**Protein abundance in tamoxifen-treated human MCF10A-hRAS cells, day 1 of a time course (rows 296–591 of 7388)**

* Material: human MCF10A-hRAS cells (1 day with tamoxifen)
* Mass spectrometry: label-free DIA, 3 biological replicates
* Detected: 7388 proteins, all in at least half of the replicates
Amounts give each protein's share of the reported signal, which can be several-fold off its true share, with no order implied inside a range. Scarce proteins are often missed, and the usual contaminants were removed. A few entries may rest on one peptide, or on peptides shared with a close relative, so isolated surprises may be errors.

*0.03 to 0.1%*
* A2ML1 (Alpha-2-macroglobulin-like protein 1)
* AARS1 (Alanine--tRNA ligase, cytoplasmic)
* ACADVL (Very long-chain specific acyl-CoA dehydrogenase, mitochondrial)
* ACO2 (Aconitate hydratase, mitochondrial)
* ACSL1 (Long-chain-fatty-acid--CoA ligase 1)
* ACTR2 (Actin-related protein 2)
* ACTR3 (Actin-related protein 3)
* AK2 (Adenylate kinase 2, mitochondrial)
* AKR1C2 (Aldo-keto reductase family 1 member C2)
* AP2B1 (AP-2 complex subunit beta)
* ARHGDIA (Rho GDP-dissociation inhibitor 1)
* ARPC2 (Actin-related protein 2/3 complex subunit 2)
* ARPC4 (Actin-related protein 2/3 complex subunit 4)
* ASS1 (Argininosuccinate synthase)
* ATP2A2 (Sarcoplasmic/endoplasmic reticulum calcium ATPase 2)
* ATP5PO (ATP synthase peripheral stalk subunit OSCP, mitochondrial)
* ATP6V1A (V-type proton ATPase catalytic subunit A)
* BSG (Basigin)
* BTF3 (Transcription factor BTF3)
* BZW1 (eIF5-mimic protein 2)
* C1QBP (Complement component 1 Q subcomponent-binding protein, mitochondrial)
* CAD (Multifunctional protein CAD)
* CAND1 (Cullin-associated NEDD8-dissociated protein 1)
* CAPG (Macrophage-capping protein)
* CAPN1 (Calpain-1 catalytic subunit)
* CAPN2 (Calpain-2 catalytic subunit)
* CAPZA1 (F-actin-capping protein subunit alpha-1)
* CAST (Calpain inhibitor)
* CAVIN1 (Caveolae-associated protein 1)
* CBR1 (Carbonyl reductase [NADPH] 1)
* CKMT1A (Creatine kinase U-type, mitochondrial)
* CNDP2 (Cytosolic non-specific dipeptidase)
* COPB1 (Coatomer subunit beta)
* COTL1 (Coactosin-like protein)
* COX4I1 (Cytochrome c oxidase subunit 4 isoform 1, mitochondrial)
* COX5A (Cytochrome c oxidase subunit 5A, mitochondrial)
* CPNE3 (Copine-3)
* CSTB (Cystatin-B)
* CTNNB1 (Catenin beta-1)
* CTNND1 (Catenin delta-1)
* CTTN (Src substrate cortactin)
* DARS1 (Aspartate--tRNA ligase, cytoplasmic)
* DBI (Acyl-CoA-binding protein)
* DDOST (Dolichyl-diphosphooligosaccharide--protein glycosyltransferase 48 kDa subunit)
* DDX1 (ATP-dependent RNA helicase DDX1)
* DECR1 (2,4-dienoyl-CoA reductase [(3E)-enoyl-CoA-producing], mitochondrial)
* DHX15 (ATP-dependent RNA helicase DHX15)
* DIAPH1 (Protein diaphanous homolog 1)
* DLST (Dihydrolipoyllysine-residue succinyltransferase component of 2-oxoglutarate dehydrogenase complex, mitochondrial)
* DSG2 (Desmoglein-2)
* EFTUD2 (116 kDa U5 small nuclear ribonucleoprotein component)
* EHD1 (EH domain-containing protein 1)
* EIF2S1 (Eukaryotic translation initiation factor 2 subunit 1)
* EIF2S3 (Eukaryotic translation initiation factor 2 subunit 3)
* EIF3C (Eukaryotic translation initiation factor 3 subunit C)
* EIF3L (Eukaryotic translation initiation factor 3 subunit L)
* EIF6 (Eukaryotic translation initiation factor 6)
* ELP1 (Elongator complex protein 1)
* ENO3 (Beta-enolase)
* EPS8L2 (Epidermal growth factor receptor kinase substrate 8-like protein 2)
* ERLIN2 (Erlin-2)
* ESYT1 (Extended synaptotagmin-1)
* ETF1 (Eukaryotic peptide chain release factor subunit 1)
* FAU (40S ribosomal protein S30)
* FDFT1 (Squalene synthase)
* FH (Fumarate hydratase, mitochondrial)
* FKBP5 (Peptidyl-prolyl cis-trans isomerase FKBP5)
* FUBP1 (Far upstream element-binding protein 1)
* G6PD (Glucose-6-phosphate 1-dehydrogenase)
* GARS1 (Glycine--tRNA ligase)
* GLRX3 (Glutaredoxin-3)
* GLUD1 (Glutamate dehydrogenase 1, mitochondrial)
* GLUD2 (Glutamate dehydrogenase 2, mitochondrial)
* GMPS (GMP synthase [glutamine-hydrolyzing])
* GOT1 (Aspartate aminotransferase, cytoplasmic)
* GSN (Gelsolin)
* H1-5 (Histone H1.5)
* H2BC12L (Histone H2B type F-S)
* HADHB (Trifunctional enzyme subunit beta, mitochondrial)
* HARS1 (Histidine--tRNA ligase, cytoplasmic)
* HDLBP (High density lipoprotein binding protein (Vigilin), isoform CRA_a)
* HMGB1 (High mobility group protein B1)
* HNRNPA3 (Heterogeneous nuclear ribonucleoprotein A3)
* HNRNPAB (Heterogeneous nuclear ribonucleoprotein A/B)
* HNRNPD (Heterogeneous nuclear ribonucleoprotein D0)
* HNRNPL (Heterogeneous nuclear ribonucleoprotein L)
* HNRNPR (Heterogeneous nuclear ribonucleoprotein R)
* HSD17B4 (Peroxisomal multifunctional enzyme type 2)
* HSP90AB3P (Putative heat shock protein HSP 90-beta-3)
* HYOU1 (Hypoxia up-regulated protein 1)
* ILF2 (Interleukin enhancer-binding factor 2)
* IPO5 (Importin-5)
* ITGA6 (Integrin alpha-6)
* KHSRP (Far upstream element-binding protein 2)
* KIF5B (Kinesin-1 heavy chain)
* LAMA3 (Laminin subunit alpha-3)
* LAMC2 (Laminin subunit gamma-2)
* LRBA (Lipopolysaccharide-responsive and beige-like anchor protein)
* MACROH2A1 (Core histone macro-H2A.1)
* MATR3 (Matrin-3)
* MDH1 (Malate dehydrogenase, cytoplasmic)
* MMUT (Methylmalonyl-CoA mutase, mitochondrial)
* MPC1 (Mitochondrial pyruvate carrier 1)
* MRPL3 (Large ribosomal subunit protein uL3m)
* MT-CO2 (Cytochrome c oxidase subunit 2)
* MYH10 (Myosin-10)
* MYO5A (Unconventional myosin-Va)
* NACA (Nascent polypeptide-associated complex subunit alpha, muscle-specific form)
* NAP1L1 (Nucleosome assembly protein 1-like 1)
* NARS1 (Asparagine--tRNA ligase, cytoplasmic)
* NIBAN2 (Protein Niban 2)
* NONO (Non-POU domain-containing octamer-binding protein)
* NPEPPS (Puromycin-sensitive aminopeptidase)
* NUP54 (Nucleoporin p54)
* OAT (Ornithine aminotransferase, mitochondrial)
* OGDH (2-oxoglutarate dehydrogenase complex component E1)
* OLA1 (Obg-like ATPase 1)
* PARP1 (Poly [ADP-ribose] polymerase 1)
* PCBP1 (Poly(rC)-binding protein 1)
* PCNA (Proliferating cell nuclear antigen)
* PDXK (Pyridoxal kinase)
* PEBP1 (Phosphatidylethanolamine-binding protein 1)
* PEDS1-UBE2V1 (HCG2044781)
* PGD (6-phosphogluconate dehydrogenase, decarboxylating)
* PGM1 (Phosphoglucomutase-1)
* PHGDH (D-3-phosphoglycerate dehydrogenase)
* PNP (Purine nucleoside phosphorylase)
* PPFIA1 (Liprin-alpha-1)
* PPL (Periplakin)
* PRDX3 (Thioredoxin-dependent peroxide reductase, mitochondrial)
* PRMT1 (Protein arginine N-methyltransferase 1)
* PRPF8 (Pre-mRNA-processing-splicing factor 8)
* PSMA1 (Proteasome subunit alpha type-1)
* PSMA7 (Proteasome subunit alpha type-7)
* PSMC1 (26S proteasome regulatory subunit 4)
* PSMC2 (26S proteasome regulatory subunit 7)
* PSMC3 (26S proteasome regulatory subunit 6A)
* PSMD1 (26S proteasome non-ATPase regulatory subunit 1)
* PSMD11 (26S proteasome non-ATPase regulatory subunit 11)
* PSMD13 (26S proteasome non-ATPase regulatory subunit 13)
* PSMD3 (26S proteasome non-ATPase regulatory subunit 3)
* PTMA (Prothymosin alpha)
* QARS1 (Glutamine--tRNA ligase)
* RAB11B (Ras-related protein Rab-11B)
* RAB1B (Ras-related protein Rab-1B)
* RAB2A (Ras-related protein Rab-2A)
* RAB6A (Ras-related protein Rab-6A)
* RBMX (RNA-binding motif protein, X chromosome)
* RPL14 (Large ribosomal subunit protein eL14)
* RPL18A (Large ribosomal subunit protein eL20)
* RPL19 (Large ribosomal subunit protein eL19)
* RPL21 (Large ribosomal subunit protein eL21)
* RPL22 (Large ribosomal subunit protein eL22)
* RPL28 (Large ribosomal subunit protein eL28)
* RPL31 (Large ribosomal subunit protein eL31)
* RPL32 (Large ribosomal subunit protein eL32)
* RPL35 (Large ribosomal subunit protein uL29)
* RPL35A (Large ribosomal subunit protein eL33)
* RPL36 (Large ribosomal subunit protein eL36)
* RPL38 (Large ribosomal subunit protein eL38)
* RPN2 (Dolichyl-diphosphooligosaccharide--protein glycosyltransferase subunit 2)
* RPS12 (Small ribosomal subunit protein eS12)
* RPS20 (Small ribosomal subunit protein uS10)
* RPS23 (Small ribosomal subunit protein uS12)
* RPS24 (Small ribosomal subunit protein eS24)
* RPS28 (Small ribosomal subunit protein eS28)
* RPS5 (Small ribosomal subunit protein uS7)
* RSL1D1 (Ribosomal L1 domain-containing protein 1)
* RTCB (RNA-splicing ligase RtcB homolog)
* RUVBL1 (RuvB-like 1)
* RUVBL2 (RuvB-like 2)
* S100A14 (Protein S100-A14)
* S100A16 (Protein S100-A16)
* SCRIB (Protein scribble homolog)
* SEPTIN9 (Septin-9)
* SERBP1 (SERPINE1 mRNA-binding protein 1)
* SERPINH1 (Serpin H1)
* SET (Protein SET)
* SF3B1 (Splicing factor 3B subunit 1)
* SF3B2 (Splicing factor 3B subunit 2)
* SF3B3 (Splicing factor 3B subunit 3)
* SLC4A2 (Anion exchange protein 2)
* SRRM2 (Serine/arginine repetitive matrix protein 2)
* SRSF1 (Serine/arginine-rich splicing factor 1)
* SRSF3 (Serine/arginine-rich splicing factor 3)
* ST13 (Hsc70-interacting protein)
* STX5 (Syntaxin-5)
* TALDO1 (Transaldolase)
* TOP1 (DNA topoisomerase 1)
* TPD52L2 (Tumor protein D54)
* TPM3 (Tropomyosin alpha-3 chain)
* TPT1 (Translationally-controlled tumor protein)
* TRIM28 (Transcription intermediary factor 1-beta)
* TRIM29 (Tripartite motif-containing protein 29)
* TUBB6 (Tubulin beta-6 chain)
* TXNDC5 (Thioredoxin domain-containing protein 5)
* UBE2N (Ubiquitin-conjugating enzyme E2 N)
* UPF2 (Regulator of nonsense transcripts 2)
* UQCRC1 (Cytochrome b-c1 complex subunit 1, mitochondrial)
* VARS1 (Valine--tRNA ligase)
* VIM (Vimentin)
* YWHAB (14-3-3 protein beta/alpha)

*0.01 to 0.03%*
* ABCB6 (ATP-binding cassette sub-family B member 6)
* ABCE1 (ATP-binding cassette sub-family E member 1)
* ACACA (Acetyl-CoA carboxylase 1)
* ACAT1 (Acetyl-CoA acetyltransferase, mitochondrial)
* AHSA1 (Activator of 90 kDa heat shock protein ATPase homolog 1)
* AKR1A1 (Aldo-keto reductase family 1 member A1)
* ALDH18A1 (Delta-1-pyrroline-5-carboxylate synthase)
* ANXA11 (Annexin A11)
* ANXA4 (Annexin A4)
* AP3B1 (AP-3 complex subunit beta-1)
* APEH (Acylamino-acid-releasing enzyme)
* ARCN1 (Coatomer subunit delta)
* ATAD3A (ATPase family AAA domain-containing protein 3A)
* ATP1B3 (Sodium/potassium-transporting ATPase subunit beta-3)
* ATP5F1C (ATP synthase F(1) complex subunit gamma, mitochondrial)
* ATP6V1B2 (V-type proton ATPase subunit B, brain isoform)
* CA2 (Carbonic anhydrase 2)
* CACYBP (Calcyclin-binding protein)
* CALU (Calumenin)
* CAPRIN1 (Caprin-1)
* CAPZB (F-actin-capping protein subunit beta)
* CCAR2 (Cell cycle and apoptosis regulator protein 2)
* CKAP4 (Cytoskeleton-associated protein 4)
* COPB2 (Coatomer subunit beta')
* COPG1 (Coatomer subunit gamma-1)
* COX5B (Cytochrome c oxidase subunit 5B, mitochondrial)
* DCTN2 (Dynactin subunit 2)
* DDX17 (Probable ATP-dependent RNA helicase DDX17)
* DLD (Dihydrolipoyl dehydrogenase, mitochondrial)
* DNM1L (Dynamin-1-like protein)
* DSTN (Destrin)
* EIF3E (Eukaryotic translation initiation factor 3 subunit E)
* EIF4G2 (Eukaryotic translation initiation factor 4 gamma 2)
* EIF4H (Eukaryotic translation initiation factor 4H)
* EIF5B (Eukaryotic translation initiation factor 5B)
* ELAVL1 (ELAV-like protein 1)
* ERP29 (Endoplasmic reticulum resident protein 29)
* FKBP1A (Peptidyl-prolyl cis-trans isomerase FKBP1A)
* FLII (Protein flightless-1 homolog)
* GLO1 (Lactoylglutathione lyase)
* GLS (Glutaminase kidney isoform, mitochondrial)
* GSPT1 (Eukaryotic peptide chain release factor GTP-binding subunit ERF3A)
* HDGF (Hepatoma-derived growth factor)
* HINT1 (Adenosine 5'-monophosphoramidase HINT1)
* IARS2 (Isoleucine--tRNA ligase, mitochondrial)
* IMMT (MICOS complex subunit MIC60)
* IPO7 (Importin-7)
* KTN1 (Kinectin)
* LAP3 (Cytosol aminopeptidase)
* LARP1 (La-related protein 1)
* LETM1 (Mitochondrial proton/calcium exchanger protein)
* LMAN2 (Vesicular integral-membrane protein VIP36)
* LTA4H (Leukotriene A-4 hydrolase)
* MAT2A (S-adenosylmethionine synthase isoform type-2)
* MCFD2 (Multiple coagulation factor deficiency protein 2)
* MYBBP1A (Myb-binding protein 1A)
* MYO1C (Unconventional myosin-Ic)
* NUDC (Nuclear migration protein nudC)
* PAK2 (Serine/threonine-protein kinase PAK 2)
* PDCD5 (Programmed cell death protein 5)
* PRKCSH (Glucosidase 2 subunit beta)
* PSMA2 (Proteasome subunit alpha type-2)
* PSMB1 (Proteasome subunit beta type-1)
* PSMC4 (26S proteasome regulatory subunit 6B)
* PSMC5 (26S proteasome regulatory subunit 8)
* PSMC6 (26S proteasome regulatory subunit 10B)
* PSME1 (Proteasome activator complex subunit 1)
* PUF60 (Poly(U)-binding-splicing factor PUF60)
* PYGM (Glycogen phosphorylase, muscle form)
* RAC1 (Ras-related C3 botulinum toxin substrate 1)
* RANBP1 (Ran-specific GTPase-activating protein)
* RPL34 (Large ribosomal subunit protein eL34)
* RPS11 (Small ribosomal subunit protein uS17)
* RPS15 (Small ribosomal subunit protein uS19)
* S100A13 (Protein S100-A13)
* SEC31A (Protein transport protein Sec31A)
* SEPTIN2 (Septin-2)
* SERPINB1 (Leukocyte elastase inhibitor)
* SH3BGRL3 (SH3 domain-binding glutamic acid-rich-like protein 3)
* SKP1 (S-phase kinase-associated protein 1)
* SOD1 (Superoxide dismutase [Cu-Zn])
* SSB (Lupus La protein)
* SUB1 (Activated RNA polymerase II transcriptional coactivator p15)
* TMSB4X (Thymosin beta-4)
* TPR (Nucleoprotein TPR)
* TREML2 (Trem-like transcript 2 protein)
* TRIM25 (E3 ubiquitin/ISG15 ligase TRIM25)
* U2AF2 (Splicing factor U2AF 65 kDa subunit)
* UBQLN1 (Ubiquilin-1)
* UGP2 (UTP--glucose-1-phosphate uridylyltransferase)
* USP5 (Ubiquitin carboxyl-terminal hydrolase 5)
* WBP4 (WW domain-binding protein 4)
* XPO1 (Exportin-1)
* YARS1 (Tyrosine--tRNA ligase, cytoplasmic)